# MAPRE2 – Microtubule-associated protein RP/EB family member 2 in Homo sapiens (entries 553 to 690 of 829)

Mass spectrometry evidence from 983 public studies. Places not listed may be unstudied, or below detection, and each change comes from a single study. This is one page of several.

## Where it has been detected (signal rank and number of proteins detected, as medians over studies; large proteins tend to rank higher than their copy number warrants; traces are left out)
EGI-1 cells	rank 3900 of 5800 (1 study)
MIA PaCa-2 cells	rank 4000 of 6100 (1 study)
PC-3 cells	rank 4500 of 7500 (4 studies, 3800 to 6100)
patient-derived tumoroids	rank 4200 of 6600 (1 study)
HT-1080 cells	rank 4900 of 8500 (2 studies, 4300 to 5500)
LNCaP cells	rank 4300 of 6600 (3 studies, 3000 to 5900)
iPSC-derived retinal pigment epithelium	rank 4600 of 7600 (1 study)
SNU-423 cells	rank 4300 of 6600 (1 study)
NCI-H1975 cells	rank 4800 of 7900 (1 study)
HPAC cells	rank 4200 of 6100 (1 study)
SW1990 cells	rank 4500 of 7000 (1 study)
Caco-2 cells	rank 4700 of 7400 (1 study)
VCaP cells	rank 4600 of 7100 (1 study)
NCI-H1568 cells	rank 4700 of 7200 (1 study)
MelJuSo cells	rank 4600 of 6700 (1 study)
MDA-MB-468 cells	rank 5900 of 11000 (1 study)
IMR-90 cells	rank 5100 of 7500 (1 study)

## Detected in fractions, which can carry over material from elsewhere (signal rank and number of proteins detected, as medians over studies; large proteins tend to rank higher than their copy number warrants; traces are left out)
frontal cortex, sarkosyl-insoluble fraction	rank 56 of 2100 (1 study)
iPSC-derived motor neurons, synaptosomes	rank 73 of 3300 (1 study)
brain, extracellular matrix	rank 54 of 1200 (1 study)
cerebral cortex, insoluble fraction	rank 73 of 1200 (1 study)
HCT116 cells, extracellular vesicles	rank 53 of 630 (1 study)
MDA-MB-231 cells, exosomes	rank 54 of 530 (1 study)
angular gyrus, sarkosyl-insoluble fraction	rank 240 of 7500 (1 study)
brain, sarkosyl-insoluble fraction	rank 220 of 2500 (1 study)
spinal cord, synaptoneurosomes	rank 330 of 5500 (1 study)
brain white matter, myelin	rank 340 of 4600 (1 study)
platelets, secretome	rank 250 of 1900 (1 study)
cerebral cortex, synaptoneurosomes	rank 430 of 5400 (1 study)
iPSC-derived cortical neurons, insoluble fraction	rank 340 of 3200 (1 study)
K562 cells, extracellular vesicles	rank 210 of 1200 (1 study)
platelets, extracellular vesicles	rank 180 of 810 (1 study)
cerebral cortex, sarkosyl-insoluble fraction	rank 290 of 1800 (1 study)
spinal cord, insoluble fraction	rank 190 of 690 (1 study)
hippocampus, RIPA buffer extract	rank 480 of 4200 (1 study)
hemodialysis filter membrane eluate, eluate	rank 240 of 1000 (1 study)
KE-37 cells, centrosomes	rank 410 of 3000 (1 study)
retina, extracellular vesicles	rank 270 of 1300 (1 study)
angular gyrus, Sarkosyl-soluble fraction	rank 510 of 4000 (1 study)
blood plasma, depleted of abundant proteins	rank 550 of 3900 (2 studies, 430 to 660)
apoptotic bodies, extracellular vesicles	rank 450 of 2200 (1 study)
PANC-1 cells, extracellular vesicles	rank 480 of 2500 (1 study)
HEK293 cells, polysome fractions 11-20	rank 460 of 2300 (1 study)
hippocampus, lysis buffer extract	rank 670 of 4300 (1 study)
ARPE-19 cells, extracellular vesicles	rank 430 of 1700 (1 study)
cerebral cortex, microvessels	rank 820 of 6100 (1 study)
middle frontal gyrus, membranes	rank 430 of 1700 (1 study)
frontal cortex, aggregate-depleted supernatant	rank 420 of 1500 (1 study)
HEK293 cells, polysome fractions 9-10	rank 580 of 2900 (1 study)
fetal cortex cerebroids, soluble ECM fraction	rank 580 of 2800 (1 study)
BV-173 cells, cell surface	rank 620 of 2500 (1 study)
MDA-MB-231 cells, extracellular vesicles	rank 600 of 2000 (1 study)
BEL-1 cells, cell surface	rank 660 of 2300 (1 study)
MOLM-14 cells, extracellular vesicles	rank 740 of 2800 (1 study)
SHEP21N cells, membranes	rank 830 of 3200 (1 study)
HEK293 cells, nucleoplasm	rank 990 of 4000 (1 study)
SU-DHL-5 cells, chromatin	rank 940 of 3400 (1 study)
K562 cells, NP-40-soluble fraction	rank 1200 of 5400 (1 study)
Jurkat cells, extracellular vesicles	rank 1100 of 4600 (1 study)
retina, lysis buffer extract	rank 1200 of 4400 (1 study)
HEK293T cells, extracellular vesicles	rank 1200 of 4200 (1 study)
HEK293F cells, cytoplasm	rank 1400 of 5700 (1 study)
engineered vascular tissue, ECM-enriched extract (guanidine)	rank 2300 of 7800 (1 study)

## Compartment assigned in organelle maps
cytosol	U2OS cells, SGBS adipocytes, SGBS preadipocytes, iPSC-CMs

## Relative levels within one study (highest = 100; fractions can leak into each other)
haematopoietic and lymphoid cancer cell lines 100, skin cancer cell lines 70, kidney cancer cell lines 65, liver cancer cell lines 61, down to ovary cancer cell lines 35
HCC70 cells 100, HCC1187 cells 94, HCC1569 cells 75, BT-549 cells 71, down to SK-BR-3 cells 24
HCC38 cells 100, HCC1419 cells 91, HCC1143 cells 72, CAL-51 cells 70, down to MCF7 cells 37
HCC1599 cells 100, HCC2157 cells 86, SUM185PE cells 67, BT-549 cells 59, down to MDA-MB-468 cells 28
cortical neurons 100, induced pluripotent stem cells 16, neural progenitor cells 12
induced pluripotent stem cells 100, RKO cells 78, HT-29 cells 36
BV-173 cells cell surface 100, KOPN-8 cells cell surface 84, BEL-1 cells cell surface 80, TOM-1 cells cell surface 37, down to EBV B lymphoblastoid cells cell surface 10
HEL92.1.7 cells 100, ME-1 cells 94, SET-2 cells 77, HL-60 cells 77, down to OCI-AML3 cells 23
G-361 cells 100, SK-MEL-3 cells 87, SK-MEL-1 cells 86, RPMI-7951 cells 81, down to A375 cells 46
COG-LL-317 cells 100, MOLT-17 cells 92, MHH-CALL-2 cells 85, Jurkat cells 80, down to Kasumi-10 cells 43
TT cells 100, COR-L24 cells 43, KYSE-270 cells 40, SU.86.86 cells 3
HUVEC 100, iPSC-derived endothelial cells 34, induced pluripotent stem cells 31
Jurkat cells 100, HEK293T cells 94, SK-N-AS cells 84, CAL-33 cells 16
stromal vascular fraction 100, white adipose tissue 69, adipocytes 35
HEK293T cells 100, RPE1 cells 47, U2OS cells 45, HCT116 cells 38
HuH-1 cells 100, HLF cells 76, HLE cells 76, SNU-387 cells 67, down to PLC/PRF/5 cells 22
Jurkat cells 100, K562 cells 79, SK-MEL-2 cells 57, LPS141 cells 40, down to NCI-H1975 cells 24
PANC-1 cells 100, AsPC-1 cells 53, MIA PaCa-2 cells 34, HPAC cells 33, down to Panc 10.05 cells 13
K562 cells 100, HepG2 cells 97, Jurkat cells 82, HEK293 cells 42, down to RKO cells 4
HuH-1 cells 100, HLE cells 76, HLF cells 75, SNU-387 cells 66, down to PLC/PRF/5 cells 22
NBL-S cells 100, SH-SY5Y cells 50, NLF cells 49
pancreatic stellate cells 100, PANC-1 and stellate cell co-culture 25, PANC-1 cells 20
pancreatic stellate cells 100, PANC-1 and stellate cell co-culture 18, PANC-1 cells 16
NOMO-1 cells 100, K562 cells 94, MOLM-16 cells 37
fractions of HEK293T cells: whole 100, microsomes 67, REEP5-positive ER membrane vesicles 54
fractions of HEK293T cells: whole 100, microsomes 62, SEC61b-positive ER membrane vesicles 53
fractions of MDA-MB-231 cells: small extracellular vesicles 100, large extracellular vesicles 71, motile vesicles 40, blebbisomes 30

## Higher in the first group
long-term zinc treatment vs untreated [human 22Rv1 prostate cancer cells]: 2.2× (n=3)
activated platelet-rich plasma vs platelet-poor plasma [blood plasma fractions of elderly patients after depletion of abundant proteins]: 15× (n=32)
COVID-19 patients vs healthy controls [high-abundance-protein-depleted serum from adult humans]: 1.6× (n=7)
SARS-CoV-2 infection (24 h) vs mock [human Calu-3 cells]: 2× (n=3)
day 70 vs day 0 of differentiation [human cerebral organoids derived from stem cells]: 1.5× (n=4)
day 120 vs day 0 of differentiation [human cerebral organoids derived from stem cells]: 1.6× (n=4)
subarachnoid hemorrhage vs control [cerebrospinal fluid from human patients]: 2.4× (n=4)
neurons vs neural progenitor cells [cortical neurons differentiated from human induced pluripotent stem cells vs neural progenitor cells differentiated from human induced pluripotent stem cells]: 7.9× (n=6)
cortical organoids (IDMA medium) vs undifferentiated iPSCs [10-week cortical organoids differentiated from human induced pluripotent stem cells vs human induced pluripotent stem cells (UCLiOO017-A-1 line)]: 7× (n=3)
cortical organoids (BrainPhys medium) vs undifferentiated iPSCs [10-week cortical organoids differentiated from human induced pluripotent stem cells vs human induced pluripotent stem cells (UCLiOO017-A-1 line)]: 7.4× (n=3)
Plasmax vs EMEM culture medium [human CRL-1620 brain cancer cells]: quantified only in Plasmax (n=3)
FBL knockdown vs scrambled control, 96 h [cultured human cells]: 1.7× (n=3)
14 days of differentiation (PBS) vs undifferentiated [human neural stem cells differentiated in culture for 14 days vs human neural stem cells in culture]: 4× (n=3)
neoplastic parenchyma vs histologically healthy acinar parenchyma [microdissected parenchymal regions of pancreas from pancreatic ductal adenocarcinoma patients]: 2.6× (n=9)
5 µM DDI199 (48 h) vs untreated [patient-derived GNS166 glioma stem cells]: 11× (n=3)
5 µM FRB44 vs untreated [patient-derived GNS166 glioma stem cells cultured as adherent neural stem cell cultures]: 2.1× (n=4)
5 µM FRB56 vs untreated [patient-derived GNS166 glioma stem cells cultured as adherent neural stem cell cultures]: 2.3× (n=4)
gefitinib-resistant HCC827/GR vs parental HCC827 [human HCC827 lung adenocarcinoma cells]: 2.3× (n=3)
BRG1 knockout after 8 months vs early time point [human HCT116 colorectal cancer cells]: 2.5× (n=2)
heat shock vs control [crude chromatin fraction of human HEK293 cells]: 4.5× (n=3)
heat shock followed by recovery vs control [crude chromatin fraction of human HEK293 cells]: 2.9× (n=3)
ATP5MG-tFT expression vs no fusion protein [human HEK293 Flp-In T-REx cells]: quantified only in ATP5MG-tFT (n=4)
MERS-CoV infection (24 h) vs mock [human Huh7 hepatoma cells]: 1.3× (n=3)
Ngn2-induced neurons (18 days) vs hiPSCs [human hiPSC-derived Ngn2-induced neurons vs human hiPSCs]: 5.9× (n=2)
day 1 vs day 0 of neuronal differentiation [H9 human embryonic stem cells differentiating into induced neurons by NGN2 induction]: 1.4× (n=2)
day 2 vs day 0 of neuronal differentiation [H9 human embryonic stem cells differentiating into induced neurons by NGN2 induction]: 1.5× (n=2)
day 4 vs day 0 of neuronal differentiation [H9 human embryonic stem cells differentiating into induced neurons by NGN2 induction]: 1.3× (n=2)
day 10 vs day 0 of neuronal differentiation [H9 human embryonic stem cells differentiating into induced neurons by NGN2 induction]: 1.3× (n=2)
day 12 vs day 0 of neuronal differentiation [H9 human embryonic stem cells differentiating into induced neurons by NGN2 induction]: 1.5× (n=2)
9 days of differentiation vs undifferentiated iPSCs [human iPSC-derived NGN2-induced glial-free excitatory neurons (igNeurons) differentiated from iPSCs]: 5.6× (n=3)
day 40 neurons vs undifferentiated iPSCs [human iPSC-derived NGN2-induced glial-free excitatory neurons (igNeurons) differentiated from iPSCs]: 11× (n=3)
day 7 of neuronal induction vs undifferentiated iPSCs [human iPSC-derived cells carrying doxycycline-inducible NGN2, cultured feeder-free]: 9.9× (n=3)
day 14 of neuronal induction vs undifferentiated iPSCs [human iPSC-derived cells carrying doxycycline-inducible NGN2, cultured feeder-free]: 12× (n=3)
IFNγ plus LPS (48 h) vs untreated [macrophages differentiated from human induced pluripotent stem cells]: 1.8× (n=3)
IFNγ plus LPS vs IL-4 (48 h) [macrophages differentiated from human induced pluripotent stem cells]: 2.4× (n=3)
day 7 of neuronal differentiation vs undifferentiated iPSCs [human KOLF2.1J iPSCs differentiated into neurons in culture]: 3.2× (n=5)
day 10 of neuronal differentiation vs undifferentiated iPSCs [human KOLF2.1J iPSCs differentiated into neurons in culture]: 5.8× (n=5)
day 14 of neuronal differentiation vs undifferentiated iPSCs [human KOLF2.1J iPSCs differentiated into neurons in culture]: 7.1× (n=5)
day 21 of neuronal differentiation vs undifferentiated iPSCs [human KOLF2.1J iPSCs differentiated into neurons in culture]: 8.9× (n=5)
day 28 of neuronal differentiation vs undifferentiated iPSCs [human KOLF2.1J iPSCs differentiated into neurons in culture]: 11× (n=5)
day 5 vs day 3 of doxycycline-induced NGN3 differentiation [human NGN3-inducible iPSC-derived neurons (NGN3m line) differentiated in culture]: 1.6× (n=3)
aortic valve stenosis vs mitral valve regurgitation [left ventricular myocardial tissue of human adults]: 1.6× (n=17)
day 15 of differentiation vs day 0, wild type [human LUHMES cells differentiated towards neurons in culture]: 7.6× (n=3)
differentiation time point 10 vs time point 1 [human iPSC-derived patterned motor neurons]: 7.5× (n=2)
CAF-induced MDSC vs immature dendritic cells [monocyte-derived myeloid cells from healthy human blood donors]: 3.2× (n=3)
Zika virus Pf13 (48 h) vs mock-infected [human primary myoblasts from quadriceps muscle]: quantified only in Pf13 48 h (n=3)
IGF1 supplementation vs none, day 10 of differentiation [primary human myotubes differentiated in culture from skeletal muscle myoblasts in serum-free medium]: 2.4× (n=4)